== Mfhas1, Multifunctional ROCO family signaling regulator 1 in Rattus norvegicus ==

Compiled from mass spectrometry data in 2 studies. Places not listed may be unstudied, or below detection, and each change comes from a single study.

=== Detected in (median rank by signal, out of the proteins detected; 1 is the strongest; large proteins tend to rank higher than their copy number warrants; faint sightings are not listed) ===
• INS-1E cells — #6100 of 10000 (1 study)

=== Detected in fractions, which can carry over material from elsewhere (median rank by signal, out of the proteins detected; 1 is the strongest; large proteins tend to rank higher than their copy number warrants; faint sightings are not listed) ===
• kidney, mitochondria — #94 of 810 (1 study)

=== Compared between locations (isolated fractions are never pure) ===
• Rattus norvegicus INS-1E cells; cytoplasm vs total lysate: 1.6x higher (n=3)